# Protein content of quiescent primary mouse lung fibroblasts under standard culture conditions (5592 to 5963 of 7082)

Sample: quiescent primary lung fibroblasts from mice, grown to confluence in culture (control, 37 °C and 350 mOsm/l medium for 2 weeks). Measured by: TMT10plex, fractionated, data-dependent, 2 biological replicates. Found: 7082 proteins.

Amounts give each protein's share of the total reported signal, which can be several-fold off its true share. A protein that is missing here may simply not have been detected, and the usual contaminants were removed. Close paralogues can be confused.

Gene name	Protein	Share (ppm)
Acyp2	Acylphosphatase-2	11
Erbb2	Receptor tyrosine-protein kinase erbB-2	11
Ube3b	Ubiquitin-protein ligase E3B	11
Hspb2	Heat shock protein beta-2	11
Pex3	Peroxisomal biogenesis factor 3	11
Rmnd1	Required for meiotic nuclear division protein 1 homolog	11
Gemin6	Gem-associated protein 6	11
Ostm1	Osteopetrosis-associated transmembrane protein 1	11
Pex13	Peroxisomal membrane protein PEX13	11
Gigyf1	GRB10-interacting GYF protein 1	11
Prkag2	5'-AMP-activated protein kinase subunit gamma-2	11
Mapkap1	Target of rapamycin complex 2 subunit MAPKAP1	10
Clmn	Calmin	10
Nfya	Nuclear transcription factor Y subunit alpha	10
Gata4	Transcription factor GATA-4	10
Ptprm	Receptor-type tyrosine-protein phosphatase mu	10
Slu7	Pre-mRNA-splicing factor SLU7	10
Elp2	Elongator complex protein 2	10
Tyw1	S-adenosyl-L-methionine-dependent tRNA 4-demethylwyosine synthase TYW1	10
Nos1ap	Carboxyl-terminal PDZ ligand of neuronal nitric oxide synthase protein	10
Nom1	Nucleolar MIF4G domain-containing protein 1	10
Tmem120b	Transmembrane protein 120B	10
Dpt	Dermatopontin	10
Gpr180	Integral membrane protein GPR180	10
Opcml	Opioid binding protein/cell adhesion molecule-like	10
Pip4p2	Type 2 phosphatidylinositol 4,5-bisphosphate 4-phosphatase	10
Szrd1	SUZ RNA-binding domain-containing	10
Rnaseh2b	Ribonuclease H2 subunit B	10
Cdkal1	Threonylcarbamoyladenosine tRNA methylthiotransferase	10
Kmt2c	Histone-lysine N-methyltransferase 2C	10
Ciao3	Cytosolic iron-sulfur assembly component 3	10
Aars2	Alanine--tRNA ligase, mitochondrial	10
St3gal2	CMP-N-acetylneuraminate-beta-galactosamide-alpha-2,3-sialyltransferase 2	10
Cdkn1a	Cyclin-dependent kinase inhibitor 1	10
Fam210b	Protein FAM210B, mitochondrial	10
Zhx2	Zinc fingers and homeoboxes protein 2	10
Chchd5	Coiled-coil-helix-coiled-coil-helix domain-containing protein 5	10
Rbm7	RNA-binding protein 7	10
Dnajc16	DnaJ homolog subfamily C member 16	10
Q5EBG8	Uncharacterized protein C1orf50 homolog	10
Lage3	EKC/KEOPS complex subunit Lage3	10
Tanc2	Protein TANC2	10
Tomm40l	Mitochondrial import receptor subunit TOM40B	10
Cdk7	Cyclin-dependent kinase 7	10
Plpp2	Phospholipid phosphatase 2	10
Cdr2	Cerebellar degeneration-related protein 2	10
Hps6	BLOC-2 complex member HPS6	10
Sc5d	Lathosterol oxidase	10
Taf1	Transcription initiation factor TFIID subunit 1	10
Cenpc	Centromere protein C	10
Ttc7a	Tetratricopeptide repeat protein 7A	10
Tamm41	Phosphatidate cytidylyltransferase, mitochondrial	10
Eef1akmt1	EEF1A lysine methyltransferase 1	10
Prrc2b	Protein PRRC2B	10
Smdt1	Essential MCU regulator, mitochondrial	10
Fdx2	Ferredoxin-2, mitochondrial	10
Mrps9	Small ribosomal subunit protein uS9m	10
Aldh3b1	Aldehyde dehydrogenase family 3 member B1	10
Topbp1	DNA topoisomerase 2-binding protein 1	10
Tmed8	Protein TMED8	10
Mink1	Misshapen-like kinase 1	10
Ferry3	FERRY endosomal RAB5 effector complex subunit 3	10
Ino80	Chromatin-remodeling ATPase INO80	10
Kdm4a	Lysine-specific demethylase 4A	10
Sbf2	Myotubularin-related protein 13	10
Mid1	E3 ubiquitin-protein ligase Midline-1	10
Vmp1	Vacuole membrane protein 1	10
Ovca2	Esterase OVCA2	10
Bud13	BUD13 homolog	10
Hmgxb4	High mobility group protein 2-like 1	10
Stard13	StAR-related lipid transfer protein 13	10
Tmbim6	Bax inhibitor 1	10
Mrpl57	Large ribosomal subunit protein mL63	10
Nme6	Nucleoside diphosphate kinase 6	10
Poc5	Centrosomal protein POC5	10
Dock4	Dedicator of cytokinesis protein 4	10
Ice2	Little elongation complex subunit 2	10
Ubtd1	Ubiquitin domain-containing protein 1	10
Adgrg1	Adhesion G-protein coupled receptor G1	10
Cep112	Centrosomal protein of 112 kDa	9.9
Far1	Fatty acyl-CoA reductase 1	9.9
Smyd5	Protein-lysine N-trimethyltransferase SMYD5	9.9
Dcaf5	DDB1- and CUL4-associated factor 5	9.9
gag-pol	Putative gag-pol protein	9.9
Mmaa	Methylmalonic aciduria type A homolog, mitochondrial	9.9
Iqsec2	IQ motif and SEC7 domain-containing protein 2	9.9
Asap2	Arf-GAP with SH3 domain, ANK repeat and PH domain-containing protein 2	9.9
Fads2	Acyl-CoA 6-desaturase	9.9
Ctu1	Cytoplasmic tRNA 2-thiolation protein 1	9.9
Cabin1	Calcineurin-binding protein cabin-1	9.9
Aass	Alpha-aminoadipic semialdehyde synthase, mitochondrial	9.9
Itprid2	Protein ITPRID2	9.8
Nhsl1	NHS-like protein 1	9.8
Taf2	Transcription initiation factor TFIID subunit 2	9.8
Cep55	Centrosomal protein of 55 kDa	9.8
Daglb	Diacylglycerol lipase-beta	9.8
Tomm6	Mitochondrial import receptor subunit TOM6 homolog	9.8
Nr2f2/Nr2f1	COUP transcription factor 2	9.8
Vti1a	Vesicle transport through interaction with t-SNAREs homolog 1A	9.8
Cdc26	Anaphase-promoting complex subunit CDC26	9.8
Atg9a	Autophagy-related protein 9A	9.8
Tpcn1	Two pore calcium channel protein 1	9.7
Nr2c2	Nuclear receptor subfamily 2 group C member 2	9.7
Shprh	E3 ubiquitin-protein ligase SHPRH	9.7
Pcdhga4	Protocadherin gamma-A4	9.7
Dnajc17	DnaJ homolog subfamily C member 17	9.7
Cmc2	COX assembly mitochondrial protein 2 homolog	9.7
Cobl	Protein cordon-bleu	9.7
Osbpl7	Oxysterol-binding protein	9.7
Hps5	BLOC-2 complex member HPS5	9.7
Tmem19	Transmembrane protein 19	9.7
Tnfrsf22	Tumor necrosis factor receptor superfamily member 22	9.7
Polk	DNA polymerase kappa	9.7
Dgka	Diacylglycerol kinase alpha	9.7
Lmtk2	Serine/threonine-protein kinase LMTK2	9.7
Vegfd	Vascular endothelial growth factor D	9.7
Nosip	Nitric oxide synthase-interacting protein	9.6
Pnkd	Probable thioesterase PNKD	9.6
Ankrd46	Ankyrin repeat domain-containing protein 46	9.6
Rogdi	Protein rogdi homolog	9.6
Rhbdd1	Rhomboid-related protein 4	9.6
Abl1	Tyrosine-protein kinase ABL1	9.6
Srcap	Snf2-related CREBBP activator protein	9.6
Ccdc117	Coiled-coil domain-containing protein 117	9.6
Sco2	Protein SCO2 homolog, mitochondrial	9.6
Mkln1	Muskelin	9.6
Ndufa11	NADH dehydrogenase [ubiquinone] 1 alpha subcomplex subunit 11	9.6
Acot11	Acyl-coenzyme A thioesterase 11	9.6
Tcp11l2	T-complex protein 11-like protein 2	9.6
Praf2	PRA1 family protein 2	9.5
Tmem177	Transmembrane protein 177	9.5
Apobr	Apolipoprotein B receptor	9.5
Rps6ka5	Ribosomal protein S6 kinase alpha-5	9.5
Arhgef25	Rho guanine nucleotide exchange factor 25	9.5
Xpo6	Exportin-6	9.5
Ift122	Intraflagellar transport protein 122 homolog	9.5
Vps13b	Intermembrane lipid transfer protein VPS13B	9.5
Sharpin	Sharpin	9.5
Chlsn	Cholesin	9.5
Heatr6	HEAT repeat-containing protein 6	9.5
Bhmt	Betaine--homocysteine S-methyltransferase 1	9.5
Ift56	Intraflagellar transport protein 56	9.5
Fryl	FRY like transcription coactivator	9.5
Ahcyl2	Putative adenosylhomocysteinase 3	9.4
Tmem254	Transmembrane protein 254	9.4
Gmip	GEM-interacting protein	9.4
Znf346	Zinc finger protein 346	9.4
Nrm	Nurim	9.4
Hip1r	Huntingtin-interacting protein 1-related protein	9.4
Prg4	Proteoglycan 4	9.4
Hdac8	Histone deacetylase 8	9.4
Ercc3	General transcription and DNA repair factor IIH helicase/translocase subunit XPB	9.4
Flcn	Folliculin	9.4
Lbp	Lipopolysaccharide-binding protein	9.4
Ctdspl	CTD small phosphatase-like protein	9.3
Camkk2	Calcium/calmodulin-dependent protein kinase kinase 2	9.3
Cwf19l1	CWF19-like protein 1	9.3
Ifngr1	Interferon gamma receptor 1	9.3
Rab43	Ras-related protein Rab-43	9.3
Aox1	Aldehyde oxidase 1	9.3
Zyg11b	Protein zyg-11 homolog B	9.2
Tmem237	Transmembrane protein 237	9.2
Ago3	Protein argonaute-3	9.2
Klhl9/Klhl13	Kelch-like protein 9	9.2
Myo10	Unconventional myosin-X	9.2
Prpf39	Pre-mRNA-processing factor 39	9.2
Fbxo6	F-box only protein 6	9.2
Dpy19l3	Protein C-mannosyl-transferase DPY19L3	9.2
Med19	Mediator of RNA polymerase II transcription subunit 19	9.2
Mea1	Male-enhanced antigen 1	9.2
Atpaf1	ATP synthase mitochondrial F1 complex assembly factor 1	9.2
Wdcp	WD repeat and coiled-coil-containing protein	9.2
Dop1b	Protein DOP1B	9.2
Siae	Sialate O-acetylesterase	9.2
Rps6kc1	Ribosomal protein S6 kinase delta-1	9.2
Scamp5	Secretory carrier-associated membrane protein 5	9.2
Fpgs	Folylpolyglutamate synthase, mitochondrial	9.1
Ube2l6	Ubiquitin/ISG15-conjugating enzyme E2 L6	9.1
Bfar	Bifunctional apoptosis regulator	9.1
Zfand6	AN1-type zinc finger protein 6	9.1
Borcs6	BLOC-1-related complex subunit 6	9.1
Map2k6	Dual specificity mitogen-activated protein kinase kinase 6	9.1
Acy3	N-acyl-aromatic-L-amino acid amidohydrolase (carboxylate-forming)	9.1
Casp7	Caspase-7	9.1
Tssc4	U5 small nuclear ribonucleoprotein TSSC4	9.1
Plcd3	1-phosphatidylinositol 4,5-bisphosphate phosphodiesterase delta-3	9.1
Trafd1	TRAF-type zinc finger domain-containing protein 1	9.1
Adamts9	ADAM metallopeptidase with thrombospondin type 1 motif 9	9.1
Nudt8	Mitochondrial coenzyme A diphosphatase NUDT8	9
Smg6	Telomerase-binding protein EST1A	9
Vmac	Vimentin-type intermediate filament-associated coiled-coil protein	9
Mrpl2	Large ribosomal subunit protein uL2m	9
Kyat3	Kynurenine--oxoglutarate transaminase 3	9
Larp1b	La ribonucleoprotein 1B	9
Smg7	Nonsense-mediated mRNA decay factor SMG7	9
Ca12	Carbonic anhydrase 12	9
Amfr	E3 ubiquitin-protein ligase AMFR	9
Prag1	Inactive tyrosine-protein kinase PRAG1	9
Stat2	Signal transducer and activator of transcription 2	9
4922501C03Rik	Centrosomal protein of 162 kDa	9
Phlda1	Pleckstrin homology-like domain family A member 1	9
Znrf2	E3 ubiquitin-protein ligase ZNRF2	8.9
Ldb1	LIM domain-binding protein 1	8.9
Ankrd11	Ankyrin repeat domain-containing protein 11	8.9
Aldh1b1	Aldehyde dehydrogenase X, mitochondrial	8.9
Tmem115	Transmembrane protein 115	8.9
Nlgn4l	Neuroligin 4-like	8.9
Pld2	Phospholipase D2	8.9
Dnmt3a	DNA (cytosine-5)-methyltransferase 3A	8.9
Senp8	Sentrin-specific protease 8	8.9
Dctpp1	dCTP pyrophosphatase 1	8.9
Dip2c	Dip2c protein	8.9
Fam135a	Protein FAM135A	8.8
Nkx2-8	Homeobox protein Nkx-2.8	8.8
Srd5a3	Polyprenal reductase	8.8
Rapgef6	Rap guanine nucleotide exchange factor (GEF) 6	8.8
Usp33	Ubiquitin carboxyl-terminal hydrolase 33	8.8
Kat7	Histone acetyltransferase KAT7	8.8
Pus7l	Pseudouridylate synthase PUS7L	8.8
Tarbp2	RISC-loading complex subunit TARBP2	8.8
Klhl2	Kelch-like protein 2	8.8
Ncs1	Neuronal calcium sensor 1	8.7
Tmtc4	Protein O-mannosyl-transferase TMTC4	8.7
Nadk	NAD kinase	8.7
Atxn1l	Ataxin-1-like	8.7
Pamr1	Inactive serine protease PAMR1	8.7
Ppp3cc	Serine/threonine-protein phosphatase 2B catalytic subunit gamma isoform	8.7
Atpaf2	ATP synthase mitochondrial F1 complex assembly factor 2	8.7
Med17	Mediator of RNA polymerase II transcription subunit 17	8.7
Dus2	tRNA-dihydrouridine(20) synthase [NAD(P)+]-like	8.7
Gpam	Glycerol-3-phosphate acyltransferase 1, mitochondrial	8.7
Terf2	Telomeric repeat-binding factor 2	8.7
Dlg5	Disks large homolog 5	8.7
Ecd	Protein ecdysoneless homolog	8.7
Casz1	Zinc finger protein castor homolog 1	8.7
Nubpl	Iron-sulfur cluster transfer protein NUBPL	8.7
Fadd	FAS-associated death domain protein	8.7
Hmg20a	High mobility group protein 20A	8.6
Mrps12	Small ribosomal subunit protein uS12m	8.6
Tapbpl	Tapasin-related protein	8.6
Taok2	Serine/threonine-protein kinase TAO2	8.6
Gja1	Gap junction alpha-1 protein	8.6
Sav1	Protein salvador homolog 1	8.6
Tubgcp6	Gamma-tubulin complex component 6	8.6
Fam193a	Protein FAM193A	8.6
Sumo2	Small ubiquitin-related modifier 2	8.6
Alkbh7	Alpha-ketoglutarate-dependent dioxygenase alkB homolog 7, mitochondrial	8.6
Nhsl3	NHS-like protein 3	8.6
Mrpl54	Large ribosomal subunit protein mL54	8.5
Gprc5b	G-protein coupled receptor family C group 5 member B	8.5
Dcbld2	Discoidin, CUB and LCCL domain-containing protein 2	8.5
Q91WE4	UPF0729 protein C18orf32 homolog	8.5
Arhgap28	Rho GTPase-activating protein 28	8.5
Ankrd12	Ankyrin repeat domain 12	8.5
Spryd7	SPRY domain-containing protein 7	8.5
Eppk1	Epiplakin	8.5
Fam221a	Protein FAM221A	8.5
Cdc37l1	Hsp90 co-chaperone Cdc37-like 1	8.5
Zmat3	Zinc finger matrin-type protein 3	8.5
Rfc5	Replication factor C subunit 5	8.5
Kansl3	KAT8 regulatory NSL complex subunit 3	8.5
Ddx55	ATP-dependent RNA helicase DDX55	8.5
Gorasp1	Golgi reassembly-stacking protein 1	8.5
Gpn1	GPN-loop GTPase 1	8.5
Eeig2	EEIG family member 2	8.5
Pole3	DNA polymerase epsilon subunit 3	8.5
Zzz3	ZZ-type zinc finger-containing protein 3	8.4
Mnat1	CDK-activating kinase assembly factor MAT1	8.4
Baz2a	Bromodomain adjacent to zinc finger domain protein 2A	8.4
Dennd1a	DENN domain-containing protein 1A	8.4
Fbxw11	F-box/WD repeat-containing protein 11	8.4
Abitram	Protein Abitram	8.4
Nfkbia	NF-kappa-B inhibitor alpha	8.4
Ttc7b	Tetratricopeptide repeat protein 7B	8.4
Kat5	Histone acetyltransferase KAT5	8.4
Agpat5	1-acyl-sn-glycerol-3-phosphate acyltransferase epsilon	8.3
Gtpbp3	5-taurinomethyluridine-[tRNA] synthase subunit GTPB3, mitochondrial	8.3
Pnpo	Pyridoxine-5'-phosphate oxidase	8.3
Timm10b	Mitochondrial import inner membrane translocase subunit Tim10 B	8.3
Fez2	Fasciculation and elongation protein zeta-2	8.3
Nfkbie	NF-kappa-B inhibitor epsilon	8.3
Smug1	Single-strand selective monofunctional uracil DNA glycosylase	8.3
Mgam	Sucrase-isomaltase, intestinal	8.3
Arhgap23	Rho GTPase-activating protein 23	8.3
Sac3d1	SAC3 domain-containing protein 1	8.3
Mrpl40	Large ribosomal subunit protein mL40	8.3
Ablim2	Actin-binding LIM protein 2	8.3
Tmem184b	Transmembrane protein 184B	8.2
Gna12	Guanine nucleotide-binding protein subunit alpha-12	8.2
Znf593	Zinc finger protein 593	8.2
Zdhhc21	Palmitoyltransferase ZDHHC21	8.2
Wwox	WW domain-containing oxidoreductase	8.2
C2cd2l	Phospholipid transfer protein C2CD2L	8.2
Heca	Hdc homolog, cell cycle regulator	8.2
Ambra1	Activating molecule in BECN1-regulated autophagy protein 1	8.2
Ubac1	Ubiquitin-associated domain-containing protein 1	8.2
Cct6b	T-complex protein 1 subunit zeta-2	8.2
Hmbox1	Homeobox-containing protein 1	8.2
Med6	Mediator of RNA polymerase II transcription subunit 6	8.2
Cactin	Splicing factor Cactin	8.2
Vezt	Vezatin	8.1
Rcor3	REST corepressor 3	8.1
Rin2	Ras and Rab interactor 2	8.1
Rnf216	E3 ubiquitin-protein ligase RNF216	8.1
Sugct	Succinyl-CoA:glutarate CoA-transferase	8.1
Ifi30	Gamma-interferon-inducible lysosomal thiol reductase	8.1
Mcee	Methylmalonyl-CoA epimerase, mitochondrial	8.1
Dph7	Diphthine methyltransferase	8.1
Arl6ip1	ADP-ribosylation factor-like protein 6-interacting protein 1	8.1
Rgl1	Ral guanine nucleotide dissociation stimulator-like 1	8.1
Btd	Biotinidase	8.1
Brd8	Bromodomain-containing protein 8	8
Cyth3	Cytohesin-3	8
Sec22a	Vesicle-trafficking protein SEC22a	8
Dnajb14	DnaJ homolog subfamily B member 14	8
Mlxip	MLX-interacting protein	8
Tomm20	Mitochondrial import receptor subunit TOM20 homolog	8
Glis3	Zinc finger protein GLIS3	8
Mrm1	rRNA methyltransferase 1, mitochondrial	8
Mpv17	Mitochondrial inner membrane protein Mpv17	8
Stard4	StAR-related lipid transfer protein 4	8
Gpcpd1	Glycerophosphocholine phosphodiesterase GPCPD1	8
Haus4	HAUS augmin-like complex subunit 4	8
Crebzf	CREB/ATF bZIP transcription factor	7.9
Brpf1	Peregrin	7.9
Schip1/Iqcj-Schip1	Schwannomin-interacting protein 1	7.9
Castor1/Castor2	Cytosolic arginine sensor for mTORC1 subunit 1	7.9
Rad9a	Cell cycle checkpoint control protein RAD9A	7.9
Trex1	Three-prime repair exonuclease 1	7.9
Kyat1	Kynurenine--oxoglutarate transaminase 1	7.9
Atxn3	Ataxin-3	7.9
Dusp7	Dual specificity protein phosphatase 7	7.9
Uck1	Uridine-cytidine kinase 1	7.9
Rars2	Probable arginine--tRNA ligase, mitochondrial	7.9
Rnf11	RING finger protein 11	7.9
Fos	Protein c-Fos	7.8
Csnk1g3	Casein kinase I isoform gamma-3	7.8
Klhl11	Kelch-like protein 11	7.8
Adissp	Adipose-secreted signaling protein	7.8
Frmd4a	FERM domain-containing protein 4A	7.8
Bcl9	B-cell CLL/lymphoma 9 protein	7.8
Limk2	LIM domain kinase 2	7.8
Bak1	Bcl-2 homologous antagonist/killer	7.8
Secisbp2l	Selenocysteine insertion sequence-binding protein 2-like	7.8
Gbp7	Guanylate-binding protein 7	7.8
Trim11	E3 ubiquitin-protein ligase TRIM11	7.8
Jak2	Tyrosine-protein kinase JAK2	7.8
Cnnm3	Metal transporter CNNM3	7.7
Kdm5c	Lysine-specific demethylase 5C	7.7
Atxn7l3b	Ataxin-7-like protein 3B	7.7
Ttl	Tubulin--tyrosine ligase	7.7
D17h6s53e	Uncharacterized protein C6orf47 homolog	7.7
Mthfr	Methylenetetrahydrofolate reductase (NADPH)	7.7
Shb	SH2 domain-containing adapter protein B	7.7
Elf2	ETS-related transcription factor Elf-2	7.7
Ptrh1	Probable peptidyl-tRNA hydrolase	7.7
Haus3	HAUS augmin-like complex subunit 3	7.7
Ddx49	Probable ATP-dependent RNA helicase DDX49	7.7
Ankrd52	Serine/threonine-protein phosphatase 6 regulatory ankyrin repeat subunit C	7.7
Mindy2	Ubiquitin carboxyl-terminal hydrolase MINDY-2	7.6
D030056L22Rik	Uncharacterized protein C9orf40 homolog	7.6
Zmym2	Zinc finger MYM-type protein 2	7.6
Zfand5	AN1-type zinc finger protein 5	7.6
Ercc1	DNA excision repair protein ERCC-1	7.6
Lrp1b	Low-density lipoprotein receptor-related protein 1B	7.6
Acat3	Acetyl CoA transferase-like protein	7.6
Mrps28	Small ribosomal subunit protein bS1m	7.6
Tmem260	Protein O-mannosyl-transferase TMEM260	7.6
Hykk	Hydroxylysine kinase	7.6
Igtp	Immunity-related GTPase family M protein 3	7.6
Tenm3	Teneurin-3	7.6
H1-1	Histone H1.1	7.5